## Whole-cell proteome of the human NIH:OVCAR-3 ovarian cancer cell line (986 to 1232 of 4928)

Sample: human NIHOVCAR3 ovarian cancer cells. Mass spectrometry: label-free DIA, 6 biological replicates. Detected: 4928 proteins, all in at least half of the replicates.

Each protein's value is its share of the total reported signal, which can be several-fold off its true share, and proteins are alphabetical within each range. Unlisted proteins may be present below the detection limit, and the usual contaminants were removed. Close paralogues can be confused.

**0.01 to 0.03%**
AACS (Acetoacetyl-CoA synthetase) [Q86V21]; AAMP (Angio-associated migratory cell protein) [Q13685]; AARS1 (Alanine--tRNA ligase, cytoplasmic) [P49588]; ABCB7 (Iron-sulfur clusters transporter ABCB7, mitochondrial) [O75027]; ACAD9 (Complex I assembly factor ACAD9, mitochondrial) [Q9H845]; ACADVL (Very long-chain specific acyl-CoA dehydrogenase, mitochondrial) [P49748]; ACAT1 (Acetyl-CoA acetyltransferase, mitochondrial) [P24752]; ADAM10 (Disintegrin and metalloproteinase domain-containing protein 10) [O14672]; ADSL (Adenylosuccinate lyase) [P30566]; ADSS2 (Adenylosuccinate synthetase isozyme 2) [P30520]; AFAP1 (Actin filament-associated protein 1) [Q8N556]; AFG3L2 (Mitochondrial inner membrane m-AAA protease component AFG3L2) [Q9Y4W6]; AGPS (Alkyldihydroxyacetonephosphate synthase, peroxisomal) [O00116]; AK3 (GTP:AMP phosphotransferase AK3, mitochondrial) [Q9UIJ7]; AK4 (Adenylate kinase 4, mitochondrial) [P27144]; AKR1B1 (Aldo-keto reductase family 1 member B1) [P15121]; ALDH18A1 (Delta-1-pyrroline-5-carboxylate synthase) [P54886]; ALDH3A2 (Aldehyde dehydrogenase family 3 member A2) [P51648]; ALDH9A1 (4-trimethylaminobutyraldehyde dehydrogenase) [P49189].
ALDOC (Fructose-bisphosphate aldolase C) [P09972]; ANXA7 (Annexin A7) [P20073]; AP2B1/AP1B1 (AP-2 complex subunit beta) [P63010]; ARHGAP29 (Rho GTPase-activating protein 29) [Q52LW3]; ARIH1 (E3 ubiquitin-protein ligase ARIH1) [Q9Y4X5]; ARL6IP5 (PRA1 family protein 3) [O75915]; ARPC3 (Actin-related protein 2/3 complex subunit 3) [O15145]; ATAD3B/ATAD3A (ATPase family AAA domain-containing protein 3B) [Q5T9A4]; ATL3 (Atlastin-3) [Q6DD88]; ATP1B1 (Sodium/potassium-transporting ATPase subunit beta-1) [P05026]; ATP5MF (ATP synthase F(0) complex subunit f, mitochondrial) [P56134]; ATP5MK (ATP synthase F(0) complex subunit k, mitochondrial) [Q96IX5]; ATP5PB (ATP synthase peripheral stalk subunit b, mitochondrial) [P24539]; ATP6V1B1/ATP6V1B2 (V-type proton ATPase subunit B, kidney isoform) [P15313]; ATXN10 (Ataxin-10) [Q9UBB4]; BAG2 (BAG family molecular chaperone regulator 2) [O95816]; BAG6 (Large proline-rich protein BAG6) [P46379]; BCAT1 (Branched-chain-amino-acid aminotransferase, cytosolic) [P54687]; BLMH (Bleomycin hydrolase) [Q13867].
C1QBP (Complement component 1 Q subcomponent-binding protein, mitochondrial) [Q07021]; CAPZA1 (F-actin-capping protein subunit alpha-1) [P52907]; CASP3 (Caspase-3) [P42574]; CBS (Cystathionine beta-synthase) [P35520]; CD2AP (CD2-associated protein) [Q9Y5K6]; CDC42BPB (Serine/threonine-protein kinase MRCK beta) [Q9Y5S2]; CDC5L (Cell division cycle 5-like protein) [Q99459]; CDK9 (Cyclin-dependent kinase 9) [P50750]; CHD4 (Chromodomain-helicase-DNA-binding protein 4) [Q14839]; CHMP4B (Charged multivesicular body protein 4b) [Q9H444]; CHMP7 (Charged multivesicular body protein 7) [Q8WUX9]; CNDP2 (Cytosolic non-specific dipeptidase) [Q96KP4]; CNN3 (Calponin-3) [Q15417]; COPZ1 (Coatomer subunit zeta-1) [P61923]; COX5A (Cytochrome c oxidase subunit 5A, mitochondrial) [P20674]; CSDE1 (Cold shock domain-containing protein E1) [O75534]; CUL1 (Cullin-1) [Q13616]; CWF19L1 (CWF19-like protein 1) [Q69YN2]; DARS2 (Aspartate--tRNA ligase, mitochondrial) [Q6PI48].
DDX46 (Probable ATP-dependent RNA helicase DDX46) [Q7L014]; DERL1 (Derlin-1) [Q9BUN8]; DNAJA3 (DnaJ homolog subfamily A member 3, mitochondrial) [Q96EY1]; DNPEP (Aspartyl aminopeptidase) [Q9ULA0]; DRG1 (Developmentally-regulated GTP-binding protein 1) [Q9Y295]; DYNC1I2 (Cytoplasmic dynein 1 intermediate chain 2) [Q13409]; ECI1 (Enoyl-CoA delta isomerase 1, mitochondrial) [P42126]; ECPAS (Proteasome adapter and scaffold protein ECM29) [Q5VYK3]; EIF3L (Eukaryotic translation initiation factor 3 subunit L) [Q9Y262]; ELOB (Elongin-B) [Q15370]; EPHA2 (Ephrin type-A receptor 2) [P29317]; EPHX1 (Epoxide hydrolase 1) [P07099]; ERAL1 (GTPase Era, mitochondrial) [O75616]; ERO1A (ERO1-like protein alpha) [Q96HE7]; FAHD1 (Oxaloacetate tautomerase FAHD1, mitochondrial) [Q6P587]; FDFT1 (Squalene synthase) [P37268]; FDXR (NADPH:adrenodoxin oxidoreductase, mitochondrial) [P22570]; FKBP8 (Peptidyl-prolyl cis-trans isomerase FKBP8) [Q14318]; FSCN1 (Fascin) [Q16658].
GALNT2 (Polypeptide N-acetylgalactosaminyltransferase 2) [Q10471]; GDA (Guanine deaminase) [Q9Y2T3]; GFPT1 (Glutamine--fructose-6-phosphate aminotransferase [isomerizing] 1) [Q06210]; GNAI2 (Guanine nucleotide-binding protein G(i) subunit alpha-2) [P04899]; GNL1 (Guanine nucleotide-binding protein-like 1) [P36915]; GPS1 (COP9 signalosome complex subunit 1) [Q13098]; GRB2 (Growth factor receptor-bound protein 2) [P62993]; GSDMD (Gasdermin-D) [P57764]; GYS1 (Glycogen [starch] synthase, muscle) [P13807]; HEATR1 (HEAT repeat-containing protein 1) [Q9H583]; HEXA (Beta-hexosaminidase subunit alpha) [P06865]; HNRNPA0 (Heterogeneous nuclear ribonucleoprotein A0) [Q13151]; HNRNPF (Heterogeneous nuclear ribonucleoprotein F) [P52597]; HNRNPUL1 (Heterogeneous nuclear ribonucleoprotein U-like protein 1) [Q9BUJ2]; HP1BP3 (Heterochromatin protein 1-binding protein 3) [Q5SSJ5]; IARS2 (Isoleucine--tRNA ligase, mitochondrial) [Q9NSE4]; IDI1 (Isopentenyl-diphosphate Delta-isomerase 1) [Q13907]; IGF2BP2 (Insulin-like growth factor 2 mRNA-binding protein 2) [Q9Y6M1]; IMMT (MICOS complex subunit MIC60) [Q16891].
INO80 (Chromatin-remodeling ATPase INO80) [Q9ULG1]; ISYNA1 (Inositol-3-phosphate synthase 1) [Q9NPH2]; ITGA3 (Integrin alpha-3) [P26006]; ITGB5 (Integrin beta-5) [P18084]; IVD (Isovaleryl-CoA dehydrogenase, mitochondrial) [P26440]; JPT1 (Jupiter microtubule associated homolog 1) [Q9UK76]; JUP (Junction plakoglobin) [P14923]; KBTBD4 (Kelch repeat and BTB domain-containing protein 4) [Q9NVX7]; KIF21A (Kinesin-like protein KIF21A) [Q7Z4S6]; KIF2A (Kinesin-like protein KIF2A) [O00139]; KLHL14 (Kelch-like protein 14) [Q9P2G3]; KPNA1 (Importin subunit alpha-5) [P52294]; KPNA6 (Importin subunit alpha-7) [O60684]; LAMA5 (Laminin subunit alpha-5) [O15230]; LANCL1 (Glutathione S-transferase LANCL1) [O43813]; LARP1 (La-related protein 1) [Q6PKG0]; LNPEP (Leucyl-cystinyl aminopeptidase) [Q9UIQ6]; LSM2 (U6 snRNA-associated Sm-like protein LSm2) [Q9Y333]; LSR (Lipolysis-stimulated lipoprotein receptor) [Q86X29].
LSS (Lanosterol synthase) [P48449]; MANF (Mesencephalic astrocyte-derived neurotrophic factor) [P55145]; MARCKSL1 (MARCKS-related protein) [P49006]; MAT2B (Methionine adenosyltransferase 2 subunit beta) [Q9NZL9]; MCM5 (DNA replication licensing factor MCM5) [P33992]; MCU (Calcium uniporter protein, mitochondrial) [Q8NE86]; MESD (LRP chaperone MESD) [Q14696]; MRPL19 (Large ribosomal subunit protein bL19m) [P49406]; MRPL41 (Large ribosomal subunit protein mL41) [Q8IXM3]; MSH2 (DNA mismatch repair protein Msh2) [P43246]; MUC16 (Mucin-16) [Q8WXI7]; MVP (Major vault protein) [Q14764]; MYCBP (c-Myc-binding protein) [Q99417]; MYO1B (Unconventional myosin-Ib) [O43795]; MYO1D (Unconventional myosin-Id) [O94832]; NAA50 (N-alpha-acetyltransferase 50) [Q9GZZ1]; NAP1L4 (Nucleosome assembly protein 1-like 4) [Q99733]; NCK1 (SH2/SH3 adapter protein NCK1) [P16333]; NCSTN (Nicastrin) [Q92542].
NDUFS1 (NADH-ubiquinone oxidoreductase 75 kDa subunit, mitochondrial) [P28331]; NDUFS7 (NADH dehydrogenase [ubiquinone] iron-sulfur protein 7, mitochondrial) [O75251]; NDUFV1 (NADH dehydrogenase [ubiquinone] flavoprotein 1, mitochondrial) [P49821]; NELFE (Negative elongation factor E) [P18615]; NHERF1 (Na(+)/H(+) exchange regulatory cofactor NHE-RF1) [O14745]; NHP2 (H/ACA ribonucleoprotein complex subunit 2) [Q9NX24]; NIPBL (Nipped-B-like protein) [Q6KC79]; NIPSNAP1 (Protein NipSnap homolog 1) [Q9BPW8]; NIPSNAP2 (Protein NipSnap homolog 2) [O75323]; NMT1 (Glycylpeptide N-tetradecanoyltransferase 1) [P30419]; NPLOC4 (Nuclear protein localization protein 4 homolog) [Q8TAT6]; NQO1 (NAD(P)H dehydrogenase [quinone] 1) [P15559]; NUDCD1 (NudC domain-containing protein 1) [Q96RS6]; NUDT5 (ADP-sugar pyrophosphatase) [Q9UKK9]; NUP214 (Nuclear pore complex protein Nup214) [P35658]; NUP37 (Nucleoporin Nup37) [Q8NFH4]; NUP93 (Nuclear pore complex protein Nup93) [Q8N1F7]; OPA1 (Dynamin-like GTPase OPA1, mitochondrial) [O60313]; PAAF1 (Proteasomal ATPase-associated factor 1) [Q9BRP4].
PAFAH1B1 (Platelet-activating factor acetylhydrolase IB subunit beta) [P43034]; PALLD (Palladin) [Q8WX93]; PCK2 (Phosphoenolpyruvate carboxykinase [GTP], mitochondrial) [Q16822]; PDCD4 (Programmed cell death protein 4) [Q53EL6]; PDCD5 (Programmed cell death protein 5) [O14737]; PES1 (Pescadillo homolog) [O00541]; PEX14 (Peroxisomal membrane protein PEX14) [O75381]; PFDN5 (Prefoldin subunit 5) [Q99471]; PFKL (ATP-dependent 6-phosphofructokinase, liver type) [P17858]; PGP (Glycerol-3-phosphate phosphatase) [A6NDG6]; PGRMC2 (Membrane-associated progesterone receptor component 2) [O15173]; PHF5A (PHD finger-like domain-containing protein 5A) [Q7RTV0]; PPL (Periplakin) [O60437]; PPP1CA (Serine/threonine-protein phosphatase PP1-alpha catalytic subunit) [P62136]; PPP1CB (Serine/threonine-protein phosphatase PP1-beta catalytic subunit) [P62140]; PPP1R12A (Protein phosphatase 1 regulatory subunit 12A) [O14974]; PPP4C (Serine/threonine-protein phosphatase 4 catalytic subunit) [P60510]; PPP4R1 (Serine/threonine-protein phosphatase 4 regulatory subunit 1) [Q8TF05]; PPP6R3 (Serine/threonine-protein phosphatase 6 regulatory subunit 3) [Q5H9R7].
PQBP1 (Polyglutamine-binding protein 1) [O60828]; PRKAA1 (5'-AMP-activated protein kinase catalytic subunit alpha-1) [Q13131]; PRPF6 (Pre-mRNA-processing factor 6) [O94906]; PRPF8 (Pre-mRNA-processing-splicing factor 8) [Q6P2Q9]; PSMD10 (26S proteasome non-ATPase regulatory subunit 10) [O75832]; PSMD12 (26S proteasome non-ATPase regulatory subunit 12) [O00232]; PSMD5 (26S proteasome non-ATPase regulatory subunit 5) [Q16401]; PTGR1 (Prostaglandin reductase 1) [Q14914]; PTMS (Parathymosin) [P20962]; PTPN1 (Tyrosine-protein phosphatase non-receptor type 1) [P18031]; PWP2 (Periodic tryptophan protein 2 homolog) [Q15269]; QSOX1 (Sulfhydryl oxidase 1) [O00391]; RAB11B (Ras-related protein Rab-11B) [Q15907]; RAB14 (Ras-related protein Rab-14) [P61106]; RAB25 (Ras-related protein Rab-25) [P57735]; RAB6A (Ras-related protein Rab-6A) [P20340]; RAP2A/RAP2B/RAP2C (Ras-related protein Rap-2a) [P10114]; RBMS2 (RNA-binding motif, single-stranded-interacting protein 2) [Q15434]; REEP5 (Receptor expression-enhancing protein 5) [Q00765].
RHOA (Transforming protein RhoA) [P61586]; RIC8A (Chaperone Ric-8A) [Q9NPQ8]; RPRD1B (Regulation of nuclear pre-mRNA domain-containing protein 1B) [Q9NQG5]; RPS24 (Small ribosomal subunit protein eS24) [P62847]; RRP12 (RRP12-like protein) [Q5JTH9]; SAMM50 (Sorting and assembly machinery component 50 homolog) [Q9Y512]; SEC13 (Protein SEC13 homolog) [P55735]; SEC22B (Vesicle-trafficking protein SEC22b) [O75396]; SEC24C (Protein transport protein Sec24C) [P53992]; SERPINB6 (Serpin B6) [P35237]; SLC25A6 (ADP/ATP translocase 3) [P12236]; SMARCA1 (SWI/SNF-related matrix-associated actin-dependent regulator of chromatin subfamily A member 1) [P28370]; SMC4 (Structural maintenance of chromosomes protein 4) [Q9NTJ3]; SNRNP40 (U5 small nuclear ribonucleoprotein 40 kDa protein) [Q96DI7]; SNRPB2 (U2 small nuclear ribonucleoprotein B'') [P08579]; SNRPE (Small nuclear ribonucleoprotein E) [P62304]; SNRPF (Small nuclear ribonucleoprotein F) [P62306]; SPTBN1 (Spectrin beta chain, non-erythrocytic 1) [Q01082]; SPTBN2 (Spectrin beta chain, non-erythrocytic 2) [O15020].
SRP68 (Signal recognition particle subunit SRP68) [Q9UHB9]; SRRT (Serrate RNA effector molecule homolog) [Q9BXP5]; SSR4 (Translocon-associated protein subunit delta) [P51571]; STAT1 (Signal transducer and activator of transcription 1-alpha/beta) [P42224]; STAU1 (Double-stranded RNA-binding protein Staufen homolog 1) [O95793]; SURF4 (Surfeit locus protein 4) [O15260]; TBCB (Tubulin-folding cofactor B) [Q99426]; TBL3 (Transducin beta-like protein 3) [Q12788]; TCOF1 (Treacle protein) [Q13428]; TK1 (Thymidine kinase, cytosolic) [P04183]; TM9SF4 (Transmembrane 9 superfamily member 4) [Q92544]; TMED10 (Transmembrane emp24 domain-containing protein 10) [P49755]; TMEM106B (Transmembrane protein 106B) [Q9NUM4]; TMEM167A (Protein kish-A) [Q8TBQ9]; TMEM97 (Sigma intracellular receptor 2) [Q5BJF2]; TMOD3 (Tropomodulin-3) [Q9NYL9]; TMX1 (Thioredoxin-related transmembrane protein 1) [Q9H3N1]; TOMM40 (Mitochondrial import receptor subunit TOM40 homolog) [O96008]; TRAM1 (Translocating chain-associated membrane protein 1) [Q15629].
TRAPPC3 (Trafficking protein particle complex subunit 3) [O43617]; TRIP13 (Pachytene checkpoint protein 2 homolog) [Q15645]; TRMT10C (tRNA methyltransferase 10 homolog C) [Q7L0Y3]; TSN (Translin) [Q15631]; TTC1 (Tetratricopeptide repeat protein 1) [Q99614]; UBA2 (SUMO-activating enzyme subunit 2) [Q9UBT2]; UBA6 (Ubiquitin-like modifier-activating enzyme 6) [A0AVT1]; UBAP2L (Ubiquitin-associated protein 2-like) [Q14157]; UBE2E1/UBE2E2 (Ubiquitin-conjugating enzyme E2 E1) [P51965]; UBE2Z (Ubiquitin-conjugating enzyme E2 Z) [Q9H832]; UBLCP1 (Ubiquitin-like domain-containing CTD phosphatase 1) [Q8WVY7]; UQCRFS1 (Cytochrome b-c1 complex subunit Rieske, mitochondrial) [P47985]; USO1 (General vesicular transport factor p115) [O60763]; VAPB (Vesicle-associated membrane protein-associated protein B/C) [O95292]; VPS29 (Vacuolar protein sorting-associated protein 29) [Q9UBQ0]; WDR18 (WD repeat-containing protein 18) [Q9BV38]; WDR36 (WD repeat-containing protein 36) [Q8NI36]; YBX3 (Y-box-binding protein 3) [P16989]; ZFPL1 (Zinc finger protein-like 1) [O95159].